# Gm14124, Predicted gene 14124 in Mus musculus

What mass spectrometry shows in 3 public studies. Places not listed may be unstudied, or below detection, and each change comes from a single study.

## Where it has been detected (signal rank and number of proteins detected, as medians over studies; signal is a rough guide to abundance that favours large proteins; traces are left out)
* pancreatic epithelial cells | no. 2100 of 5400 (1 study)
* bone marrow inflammatory monocytes | no. 3100 of 6700 (1 study)

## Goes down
* Elp3 knockout vs control, both with 50 nM rapamycin [mouse EPP2 pancreatic cancer cells with doxycycline-induced Cas9]: 1.5× (n=5)